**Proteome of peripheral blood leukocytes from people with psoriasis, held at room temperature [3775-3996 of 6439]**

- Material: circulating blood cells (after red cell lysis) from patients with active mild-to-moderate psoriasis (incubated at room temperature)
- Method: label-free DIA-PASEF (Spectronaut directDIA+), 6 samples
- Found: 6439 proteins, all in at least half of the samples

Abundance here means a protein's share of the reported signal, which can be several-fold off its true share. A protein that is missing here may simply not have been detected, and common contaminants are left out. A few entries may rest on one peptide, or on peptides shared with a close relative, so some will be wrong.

| Gene | Protein | Share (ppm) |
| --- | --- | --- |
| CXCR2 | C-X-C chemokine receptor type 2 | 11 |
| TTC9C | Tetratricopeptide repeat protein 9C | 11 |
| ADAM17 | Disintegrin and metalloproteinase domain-containing protein 17 | 11 |
| METTL14 | N(6)-adenosine-methyltransferase non-catalytic subunit METTL14 | 11 |
| APOE | Apolipoprotein E | 11 |
| RBM33 | RNA-binding protein 33 | 11 |
| UBAC1 | Ubiquitin-associated domain-containing protein 1 | 11 |
| UQCR10 | Cytochrome b-c1 complex subunit 9 | 11 |
| PLRG1 | Pleiotropic regulator 1 | 11 |
| POLR2G | DNA-directed RNA polymerase II subunit RPB7 | 11 |
| GPALPP1 | GPALPP motifs-containing protein 1 | 11 |
| ARAF | Serine/threonine-protein kinase A-Raf | 11 |
| AUH | Methylglutaconyl-CoA hydratase, mitochondrial | 11 |
| DENND1A | DENN domain-containing protein 1A | 11 |
| WDR43 | WD repeat-containing protein 43 | 11 |
| SPTLC1 | Serine palmitoyltransferase 1 | 11 |
| ATP8B4 | Probable phospholipid-transporting ATPase IM | 11 |
| ANKRD13D | Ankyrin repeat domain-containing protein 13D | 11 |
| TCF7 | Transcription factor 7 | 11 |
| METTL16 | RNA N(6)-adenosine-methyltransferase METTL16 | 11 |
| SLC35B4 | Nucleotide sugar transporter SLC35B4 | 11 |
| SNX29 | Sorting nexin-29 | 11 |
| CUL4A | Cullin-4A | 11 |
| MTURN | Maturin | 11 |
| HLA-DQB1 | HLA class II histocompatibility antigen, DQ beta 1 chain | 11 |
| CD300A | CMRF35-like molecule 8 | 11 |
| RPAP3 | RNA polymerase II-associated protein 3 | 11 |
| TRADD | Tumor necrosis factor receptor type 1-associated DEATH domain protein | 11 |
| RFC2 | Replication factor C subunit 2 | 11 |
| NFU1 | NFU1 iron-sulfur cluster scaffold homolog, mitochondrial | 11 |
| PPP4R2 | Serine/threonine-protein phosphatase 4 regulatory subunit 2 | 11 |
| PYCR3 | Pyrroline-5-carboxylate reductase 3 | 11 |
| FUS | RNA-binding protein FUS | 11 |
| MAD2L1BP | MAD2L1-binding protein | 11 |
| TIMM22 | Mitochondrial import inner membrane translocase subunit Tim22 | 11 |
| ARL6IP6 | ADP-ribosylation factor-like protein 6-interacting protein 6 | 11 |
| RXRA | Retinoic acid receptor RXR-alpha | 11 |
| PRRC2A | Protein PRRC2A | 11 |
| OTULIN | Ubiquitin thioesterase otulin | 11 |
| AKAP8L | A-kinase anchor protein 8-like | 11 |
| CMC2 | COX assembly mitochondrial protein 2 homolog | 11 |
| LIMK2 | LIM domain kinase 2 | 11 |
| SPI1 | Transcription factor PU.1 | 11 |
| PPP2R1B | Serine/threonine-protein phosphatase 2A 65 kDa regulatory subunit A beta isoform | 11 |
| WDR13 | WD repeat-containing protein 13 | 11 |
| ZNRF2 | E3 ubiquitin-protein ligase ZNRF2 | 11 |
| BIRC6 | Dual E2 ubiquitin-conjugating enzyme/E3 ubiquitin-protein ligase BIRC6 | 11 |
| RAPGEF6 | Rap guanine nucleotide exchange factor 6 | 11 |
| SAFB2 | Scaffold attachment factor B2 | 11 |
| VWA5A | von Willebrand factor A domain-containing protein 5A | 11 |
| SRSF10 | Serine/arginine-rich splicing factor 10 | 11 |
| KIF13A | Kinesin-like protein KIF13A | 11 |
| UGDH | UDP-glucose 6-dehydrogenase | 11 |
| TGFB1I1 | Transforming growth factor beta-1-induced transcript 1 protein | 11 |
| ZSWIM8 | Zinc finger SWIM domain-containing protein 8 | 11 |
| WWP2 | NEDD4-like E3 ubiquitin-protein ligase WWP2 | 11 |
| TXN2 | Thioredoxin, mitochondrial | 11 |
| CCDC91 | Coiled-coil domain-containing protein 91 | 11 |
| B3GAT3 | Galactosylgalactosylxylosylprotein 3-beta-glucuronosyltransferase 3 | 11 |
| ELOVL1 | Very long chain fatty acid elongase 1 | 11 |
| DUSP12 | Dual specificity protein phosphatase 12 | 11 |
| ZPR1 | Zinc finger protein ZPR1 | 11 |
| MORC3 | MORC family CW-type zinc finger protein 3 | 11 |
| UBE2G1 | Ubiquitin-conjugating enzyme E2 G1 | 11 |
| RBPJ | Recombining binding protein suppressor of hairless | 11 |
| COG6 | Conserved oligomeric Golgi complex subunit 6 | 11 |
| C19orf12 | Protein C19orf12 | 10 |
| ALG6 | Dolichyl pyrophosphate Man9GlcNAc2 alpha-1,3-glucosyltransferase | 10 |
| MRPL18 | Large ribosomal subunit protein uL18m | 10 |
| CIP2A | Protein CIP2A | 10 |
| CHMP1B | Charged multivesicular body protein 1b | 10 |
| TPK1 | Thiamine pyrophosphokinase 1 | 10 |
| IGHV3-23/IGHV3-30/IGHV3-30-5 | Immunoglobulin heavy variable 3-23 | 10 |
| MPRIP | Myosin phosphatase Rho-interacting protein | 10 |
| CCM2 | Cerebral cavernous malformations 2 protein | 10 |
| CASP7 | Caspase-7 | 10 |
| CDKN2D | Cyclin-dependent kinase 4 inhibitor D | 10 |
| AKT1 | RAC-alpha serine/threonine-protein kinase | 10 |
| RAB1A | Ras-related protein Rab-1A | 10 |
| SLC35B2 | Adenosine 3'-phospho 5'-phosphosulfate transporter 1 | 10 |
| OSTM1 | Osteopetrosis-associated transmembrane protein 1 | 10 |
| FLAD1 | FAD synthase | 10 |
| ALG1 | Chitobiosyldiphosphodolichol beta-mannosyltransferase | 10 |
| SPTBN4 | Spectrin beta chain, non-erythrocytic 4 | 10 |
| TADA2B | Transcriptional adapter 2-beta | 10 |
| IMPACT | Protein IMPACT | 10 |
| SRSF2 | Serine/arginine-rich splicing factor 2 | 10 |
| NHLRC3 | NHL repeat-containing protein 3 | 10 |
| FAM162A | Protein FAM162A | 10 |
| RIDA | 2-iminobutanoate/2-iminopropanoate deaminase | 10 |
| MAST3 | Microtubule-associated serine/threonine-protein kinase 3 | 10 |
| SH3BP2 | SH3 domain-binding protein 2 | 10 |
| PPT1 | Palmitoyl-protein thioesterase 1 | 10 |
| FOLR2 | Folate receptor beta | 10 |
| SBF1 | Myotubularin-related protein 5 | 10 |
| PHF23 | PHD finger protein 23 | 10 |
| BTN3A2 | Butyrophilin subfamily 3 member A2 | 10 |
| MYBBP1A | Myb-binding protein 1A | 10 |
| PRMT2 | Protein arginine N-methyltransferase 2 | 10 |
| SLC25A6 | ADP/ATP translocase 3 | 10 |
| MRTO4 | mRNA turnover protein 4 homolog | 10 |
| CDV3 | CDV3 homolog | 10 |
| ADAP1 | Arf-GAP with dual PH domain-containing protein 1 | 10 |
| XIAP | E3 ubiquitin-protein ligase XIAP | 10 |
| TIA1 | Cytotoxic granule associated RNA binding protein TIA1 | 10 |
| THEM4 | Acyl-coenzyme A thioesterase THEM4 | 10 |
| CBR3 | Carbonyl reductase [NADPH] 3 | 10 |
| TMEM9B | Transmembrane protein 9B | 10 |
| CRBN | Protein cereblon | 10 |
| IFIT2 | Interferon-induced protein with tetratricopeptide repeats 2 | 10 |
| ERAP2 | Endoplasmic reticulum aminopeptidase 2 | 10 |
| CRYL1 | Lambda-crystallin homolog | 10 |
| TRA2B | Transformer-2 protein homolog beta | 10 |
| UBR5 | E3 ubiquitin-protein ligase UBR5 | 10 |
| C16orf54 | Transmembrane protein C16orf54 | 10 |
| HGH1 | Protein HGH1 homolog | 10 |
| CRTC2 | CREB-regulated transcription coactivator 2 | 10 |
| MRPL9 | Large ribosomal subunit protein bL9m | 10 |
| GSTM3 | Glutathione S-transferase Mu 3 | 10 |
| PTEN | Phosphatidylinositol 3,4,5-trisphosphate 3-phosphatase and dual-specificity protein phosphatase PTEN | 10 |
| NDUFA6 | NADH dehydrogenase [ubiquinone] 1 alpha subcomplex subunit 6 | 10 |
| TBC1D2 | TBC1 domain family member 2A | 10 |
| MED30 | Mediator of RNA polymerase II transcription subunit 30 | 10 |
| MAPK13 | Mitogen-activated protein kinase 13 | 10 |
| PNPT1 | Polyribonucleotide nucleotidyltransferase 1, mitochondrial | 10 |
| NKTR | NK-tumor recognition protein | 10 |
| UBL5 | Ubiquitin-like protein 5 | 10 |
| SAMSN1 | SAM domain-containing protein SAMSN-1 | 10 |
| CCNL1 | Cyclin-L1 | 10 |
| PM20D2 | Xaa-Arg dipeptidase | 10 |
| PLEKHG3 | Pleckstrin homology domain-containing family G member 3 | 10 |
| HIF1AN | Hypoxia-inducible factor 1-alpha inhibitor | 10 |
| ATP6V0A2 | V-type proton ATPase 116 kDa subunit a 2 | 10 |
| PGPEP1 | Pyroglutamyl-peptidase 1 | 10 |
| CDK5 | Cyclin-dependent kinase 5 | 10 |
| ATRX | Transcriptional regulator ATRX | 10 |
| MAN2C1 | Alpha-mannosidase 2C1 | 10 |
| TRAFD1 | TRAF-type zinc finger domain-containing protein 1 | 10 |
| JAM3 | Junctional adhesion molecule C | 10 |
| CHSY1 | Chondroitin sulfate synthase 1 | 10 |
| FRMD4A | FERM domain-containing protein 4A | 10 |
| THOC6 | THO complex subunit 6 | 10 |
| BRD8 | Bromodomain-containing protein 8 | 10 |
| SEMA7A | Semaphorin-7A | 10 |
| MED20 | Mediator of RNA polymerase II transcription subunit 20 | 10 |
| PHIP | PH-interacting protein | 10 |
| PLD1 | Phospholipase D1 | 10 |
| EMG1 | Ribosomal RNA small subunit methyltransferase NEP1 | 10 |
| MROH1 | Maestro heat-like repeat-containing protein family member 1 | 10 |
| NUDCD2 | NudC domain-containing protein 2 | 10 |
| GET4 | Golgi to ER traffic protein 4 homolog | 10 |
| SERPINF2 | Alpha-2-antiplasmin | 10 |
| PNPLA6 | Patatin-like phospholipase domain-containing protein 6 | 10 |
| AK4 | Adenylate kinase 4, mitochondrial | 10 |
| EIF2B3 | Translation initiation factor eIF2B subunit gamma | 10 |
| CARD9 | Caspase recruitment domain-containing protein 9 | 10 |
| IRF2BP2 | Interferon regulatory factor 2-binding protein 2 | 10 |
| PPIL4 | Peptidyl-prolyl cis-trans isomerase-like 4 | 9.9 |
| NSD3 | Histone-lysine N-methyltransferase NSD3 | 9.9 |
| FMR1 | Fragile X messenger ribonucleoprotein 1 | 9.9 |
| TOM1L1 | Target of myb1 like 1 membrane trafficking protein | 9.9 |
| DIS3L2 | DIS3-like exonuclease 2 | 9.9 |
| RIPK3 | Receptor-interacting serine/threonine-protein kinase 3 | 9.9 |
| PROS1 | Vitamin K-dependent protein S | 9.9 |
| MVB12B | Multivesicular body subunit 12B | 9.9 |
| CHMP4A | Charged multivesicular body protein 4a | 9.9 |
| KDM1A | Lysine-specific histone demethylase 1A | 9.9 |
| NELL2 | Protein kinase C-binding protein NELL2 | 9.9 |
| SPNS3 | Protein spinster homolog 3 | 9.9 |
| NTPCR | Chromosome 1 open reading frame 57, isoform CRA_a | 9.9 |
| NISCH | Nischarin | 9.9 |
| STK11IP | Serine/threonine-protein kinase 11-interacting protein | 9.9 |
| TRAF2 | TNF receptor-associated factor 2 | 9.9 |
| SLC25A10 | Mitochondrial dicarboxylate carrier | 9.9 |
| USP4 | Ubiquitin carboxyl-terminal hydrolase 4 | 9.8 |
| ATP5PF | ATP synthase peripheral stalk subunit F6, mitochondrial | 9.8 |
| BLOC1S6 | Biogenesis of lysosome-related organelles complex 1 subunit 6 | 9.8 |
| SEMA4D | Semaphorin-4D | 9.8 |
| BAG2 | BAG family molecular chaperone regulator 2 | 9.8 |
| PURB | Transcriptional regulator protein Pur-beta | 9.8 |
| CLEC4A | C-type lectin domain family 4 member A | 9.8 |
| PLS3 | Plastin-3 | 9.8 |
| ZBTB7A | Zinc finger and BTB domain-containing protein 7A | 9.8 |
| BCKDHB | 2-oxoisovalerate dehydrogenase subunit beta, mitochondrial | 9.8 |
| FBXO38 | F-box only protein 38 | 9.8 |
| RNF13 | E3 ubiquitin-protein ligase RNF13 | 9.8 |
| TMEM245 | Transmembrane protein 245 | 9.7 |
| NID2 | Nidogen-2 | 9.7 |
| TUBGCP2 | Gamma-tubulin complex component 2 | 9.7 |
| BLOC1S4 | Biogenesis of lysosome-related organelles complex 1 subunit 4 | 9.7 |
| HPF1 | Histone PARylation factor 1 | 9.7 |
| TNIK | TRAF2 and NCK-interacting protein kinase | 9.7 |
| UBE2B | Ubiquitin-conjugating enzyme E2 B | 9.7 |
| CNOT7 | CCR4-NOT transcription complex subunit 7 | 9.7 |
| KAT7 | Histone acetyltransferase KAT7 | 9.7 |
| SLC25A13 | Electrogenic aspartate/glutamate antiporter SLC25A13, mitochondrial | 9.7 |
| MVK | Mevalonate kinase | 9.7 |
| CD33 | Myeloid cell surface antigen CD33 | 9.7 |
| FAM76B | Protein FAM76B | 9.7 |
| IPO8 | Importin-8 | 9.7 |
| POLR2D | DNA-directed RNA polymerase II subunit RPB4 | 9.6 |
| HINT3 | Adenosine 5'-monophosphoramidase HINT3 | 9.6 |
| PTPN2 | Tyrosine-protein phosphatase non-receptor type 2 | 9.6 |
| LILRA2 | Leukocyte immunoglobulin-like receptor subfamily A member 2 | 9.6 |
| HEATR5B | HEAT repeat-containing protein 5B | 9.6 |
| NLE1 | Notchless protein homolog 1 | 9.6 |
| CCBE1 | Collagen and calcium-binding EGF domain-containing protein 1 | 9.6 |
| PSMG1 | Proteasome assembly chaperone 1 | 9.6 |
| BTN2A1 | Butyrophilin subfamily 2 member A1 | 9.6 |
| CLPTM1 | Putative lipid scramblase CLPTM1 | 9.6 |
| C11orf98 | Uncharacterized protein C11orf98 | 9.6 |
| GDPGP1 | GDP-D-glucose phosphorylase 1 | 9.6 |
| MRPL43 | Large ribosomal subunit protein mL43 | 9.6 |
| NOL7 | U3 small nucleolar RNA-associated protein NOL7 | 9.6 |
| GTF3C3 | General transcription factor 3C polypeptide 3 | 9.6 |
| CPSF4 | Cleavage and polyadenylation specificity factor subunit 4 | 9.5 |
| CSTF1 | Cleavage stimulation factor subunit 1 | 9.5 |
| RNF113A | E3 ubiquitin-protein ligase RNF113A | 9.5 |
| CHTOP | Chromatin target of PRMT1 protein | 9.5 |
| EHMT1 | Histone-lysine N-methyltransferase EHMT1 | 9.5 |
| GTF3C1 | General transcription factor 3C polypeptide 1 | 9.5 |
| UAP1L1 | UDP-N-acetylhexosamine pyrophosphorylase-like protein 1 | 9.5 |